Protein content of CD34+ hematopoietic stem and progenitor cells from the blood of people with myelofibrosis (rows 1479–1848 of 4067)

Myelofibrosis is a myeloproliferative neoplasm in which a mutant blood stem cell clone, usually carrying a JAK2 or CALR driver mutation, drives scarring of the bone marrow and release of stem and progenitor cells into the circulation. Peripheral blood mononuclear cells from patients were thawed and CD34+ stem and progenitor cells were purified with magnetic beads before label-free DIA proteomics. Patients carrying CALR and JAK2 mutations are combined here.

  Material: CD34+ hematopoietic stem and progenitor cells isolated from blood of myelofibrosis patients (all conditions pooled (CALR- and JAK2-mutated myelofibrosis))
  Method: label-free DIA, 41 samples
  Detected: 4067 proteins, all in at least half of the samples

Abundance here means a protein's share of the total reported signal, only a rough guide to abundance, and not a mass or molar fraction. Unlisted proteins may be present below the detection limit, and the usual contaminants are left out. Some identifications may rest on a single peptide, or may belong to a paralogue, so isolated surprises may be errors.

EIF3K: 0.014%; SCAMP3: 0.014%; RRBP1: 0.014%; SFXN3: 0.014%; RECQL: 0.014%; MARS1: 0.014%; MYH10: 0.014%; RBM10: 0.014%; WBP11: 0.014%; ARID1A: 0.014%; DOCK2: 0.014%; BORCS5: 0.014%; ACAA1: 0.014%; CHMP1A: 0.014%; NAA10: 0.014%; MYBBP1A: 0.014%; SNX2: 0.014%; PPP1R8: 0.014%; SIPA1: 0.014%; EPS15L1: 0.014%; ARF4: 0.014%; CYBB: 0.014%; MRPL49: 0.014%; C20orf27: 0.014%; ALAD: 0.014%; RGS10: 0.014%; NCKAP1L: 0.014%; NAA15: 0.014%; PADI4: 0.014%.
PPP6R1: 0.014%; NFYB: 0.014%; NOLC1: 0.014%; DGLUCY: 0.014%; CIAO2A: 0.014%; LAMP1: 0.014%; ETHE1: 0.014%; DNASE2: 0.014%; MYCBP: 0.014%; UBXN1: 0.014%; UNC45A: 0.014%; MICAL1: 0.014%; RAB1A: 0.014%; COASY: 0.014%; PMVK: 0.014%; TECR: 0.014%; CLNS1A: 0.014%; FAHD1: 0.014%; ELOC: 0.014%; TPR: 0.014%; MYG1: 0.014%; CNP: 0.014%; ATL3: 0.014%; CISD2: 0.014%; CALCOCO2: 0.014%; PLGRKT: 0.014%; THOC7: 0.014%; DRG1: 0.014%; RPL12: 0.014%.
MOB2: 0.014%; CAB39: 0.014%; UBE2R2: 0.014%; TM9SF4: 0.014%; GFUS: 0.014%; ATP5IF1: 0.014%; PRAM1: 0.014%; SMC2: 0.014%; NAMPT: 0.014%; SF3A2: 0.014%; PCCA: 0.014%; COX19: 0.014%; APOBR: 0.014%; ROCK1: 0.014%; PDS5B: 0.014%; PFDN5: 0.014%; IKZF1: 0.014%; NUP88: 0.014%; CPSF4: 0.014%; ALDH5A1: 0.014%; PAPSS1: 0.014%; CACYBP: 0.014%; PDCD10: 0.014%; BAK1: 0.014%; BCCIP: 0.014%; IBA57: 0.014%; HTATSF1: 0.014%; GALK1: 0.014%; NUP133: 0.013%.
PTPN12: 0.013%; PDHX: 0.013%; BAG4: 0.013%; RAD23A: 0.013%; POLR2I: 0.013%; TRA2A: 0.013%; FN1: 0.013%; RELA: 0.013%; TUBB6: 0.013%; SEC13: 0.013%; UPF1: 0.013%; ALOX5AP: 0.013%; C7orf50: 0.013%; SEPHS1: 0.013%; HLA-C: 0.013%; PPCS: 0.013%; PEPD: 0.013%; APOD: 0.013%; PFDN1: 0.013%; HINT2: 0.013%; NAT10: 0.013%; ATP2A2: 0.013%; EML4: 0.013%; UBXN7: 0.013%; SMARCC1: 0.013%; SUMF2: 0.013%; PIP4K2A: 0.013%; APOA2: 0.013%; C9orf78: 0.013%.
GPS1: 0.013%; FAF1: 0.013%; MYDGF: 0.013%; SLC25A12: 0.013%; NUDT1: 0.013%; EPX: 0.013%; CASP6: 0.013%; SP100: 0.013%; COPG2: 0.013%; PRPF4: 0.013%; LUC7L3: 0.013%; THUMPD1: 0.013%; PLBD1: 0.013%; SHFL: 0.013%; POLR1B: 0.013%; EMC1: 0.013%; RAB9A: 0.013%; BOLA2: 0.013%; PPP1R14B: 0.013%; SGTA: 0.013%; ARRB1: 0.013%; GALT: 0.013%; APPL1: 0.013%; GBP2: 0.013%; NDUFA9: 0.013%; ADPRS: 0.013%; MAPK3: 0.013%; COQ9: 0.013%; PYM1: 0.013%.
PBXIP1: 0.013%; GIMAP1: 0.013%; FECH: 0.013%; RNF213: 0.013%; G3BP2: 0.013%; TIMM10: 0.013%; GCN1: 0.013%; TXNRD2: 0.013%; STARD3NL: 0.013%; CYP2B6: 0.013%; PCYT1A: 0.013%; ELF1: 0.013%; PIN1: 0.013%; AHSG: 0.013%; CKAP5: 0.013%; CCDC6: 0.013%; GBP1: 0.013%; RFC3: 0.013%; ZC3H4: 0.013%; MTREX: 0.013%; NAPG: 0.013%; MARCKS: 0.013%; VWF: 0.013%; CHAMP1: 0.013%; CD47: 0.013%; CARS1: 0.013%; IDI1: 0.013%; CCDC12: 0.013%; RAC1: 0.013%.
PDS5A: 0.013%; TSG101: 0.013%; PAFAH1B2: 0.013%; LAMTOR2: 0.013%; UCHL3: 0.013%; APOOL: 0.013%; KDM1A: 0.013%; GIT1: 0.013%; PSTPIP2: 0.013%; COQ3: 0.013%; JPT1: 0.013%; SUCLG1: 0.013%; SRSF5: 0.013%; TBC1D5: 0.013%; NIPSNAP1: 0.012%; PRF1: 0.012%; NCK2: 0.012%; TMEM63A: 0.012%; RUFY1: 0.012%; CETN2: 0.012%; MYLK: 0.012%; MRPS22: 0.012%; EIF3M: 0.012%; EBNA1BP2: 0.012%; SPTLC2: 0.012%; CIAO1: 0.012%; SLC25A6: 0.012%; PPP3R1: 0.012%; NCOA5: 0.012%.
DCTN3: 0.012%; MTCH2: 0.012%; DYNLL1: 0.012%; AGA: 0.012%; UBE2N: 0.012%; CHERP: 0.012%; NIF3L1: 0.012%; EIF2A: 0.012%; SYTL4: 0.012%; YIPF4: 0.012%; BIN1: 0.012%; AK1: 0.012%; CYFIP1: 0.012%; CMBL: 0.012%; UBR4: 0.012%; DPYD: 0.012%; CD2AP: 0.012%; ERI3: 0.012%; SSR3: 0.012%; TMX3: 0.012%; PPP3CA: 0.012%; STAM: 0.012%; BID: 0.012%; SCAMP2: 0.012%; DDX39A: 0.012%; H6PD: 0.012%; DCTD: 0.012%; SRP9: 0.012%; FAM98B: 0.012%.
PDE12: 0.012%; DBN1: 0.012%; PRPF4B: 0.012%; GCDH: 0.012%; LYPLA2: 0.012%; BROX: 0.012%; HGS: 0.012%; OSGEP: 0.012%; SH3BP1: 0.012%; PSMB3: 0.012%; PUS1: 0.012%; CLTB: 0.012%; SMAP2: 0.012%; STK26: 0.012%; NCF2: 0.012%; SLC25A20: 0.012%; HK3: 0.012%; RAB24: 0.012%; KYAT3: 0.012%; ITPR1: 0.012%; PSMB7: 0.012%; CTNNBL1: 0.012%; AP1M1: 0.012%; PAF1: 0.012%; COPS2: 0.012%; FDXR: 0.012%; MAP2K3: 0.012%; CHI3L1: 0.012%; SKIV2L: 0.012%.
GON7: 0.012%; CELF2: 0.012%; RPL23: 0.012%; RNF40: 0.012%; DNTTIP2: 0.012%; PLEKHO2: 0.012%; NCLN: 0.012%; MAPK14: 0.012%; KCTD12: 0.012%; METTL3: 0.012%; RNMT: 0.012%; WDR5: 0.012%; ATP6V1H: 0.012%; TIMM44: 0.012%; ABRAXAS2: 0.012%; AP1B1: 0.012%; SLIRP: 0.012%; DCPS: 0.012%; SPRYD4: 0.012%; MAP1A: 0.012%; RBMX: 0.012%; VAMP7: 0.012%; APBB1IP: 0.012%; SERPINH1: 0.012%; OGT: 0.012%; RASAL3: 0.012%; NUP214: 0.012%; PIN4: 0.012%; CHD1L: 0.012%.
PICALM: 0.012%; SNRPB2: 0.012%; LRRC40: 0.012%; S100P: 0.011%; AP1S1: 0.011%; CHMP4B: 0.011%; HEBP1: 0.011%; EIF2B5: 0.011%; MRPL39: 0.011%; ACSF3: 0.011%; ROCK2: 0.011%; NELFB: 0.011%; TF: 0.011%; ATP6V1F: 0.011%; MPP1: 0.011%; GTPBP1: 0.011%; SELENOF: 0.011%; IRAG2: 0.011%; RTF1: 0.011%; STAT3: 0.011%; TMEM205: 0.011%; ARHGAP4: 0.011%; HPSE: 0.011%; LRRC47: 0.011%; FIP1L1: 0.011%; BCAS2: 0.011%; RNASE3: 0.011%; SAFB: 0.011%; AAMDC: 0.011%.
AGTRAP: 0.011%; IMPDH1: 0.011%; PRPSAP1: 0.011%; NDUFS2: 0.011%; BCL7C: 0.011%; EIF4E: 0.011%; DCXR: 0.011%; MRPS30: 0.011%; YLPM1: 0.011%; PTRHD1: 0.011%; RAB3GAP2: 0.011%; ERGIC1: 0.011%; SNW1: 0.011%; STXBP1: 0.011%; GRPEL1: 0.011%; MRPL54: 0.011%; INPP5D: 0.011%; H3-3A: 0.011%; UFM1: 0.011%; HMGCL: 0.011%; MRPL50: 0.011%; ACSL5: 0.011%; HTRA2: 0.011%; SET: 0.011%; UGDH: 0.011%; NIT1: 0.011%; PMM2: 0.011%; GNL3: 0.011%; THOC1: 0.011%.
RETREG3: 0.011%; SNRPD1: 0.011%; GORASP2: 0.011%; OGFR: 0.011%; METAP2: 0.011%; DDX18: 0.011%; PRXL2A: 0.011%; ASH2L: 0.011%; REXO2: 0.011%; GPD1L: 0.011%; LZTFL1: 0.011%; PI4KA: 0.011%; CTSA: 0.011%; CHMP2A: 0.011%; PLSCR1: 0.011%; HSPA2: 0.011%; RFC5: 0.011%; NDUFV1: 0.011%; MTRES1: 0.011%; NUDT3: 0.011%; ASMTL: 0.011%; PEX11B: 0.011%.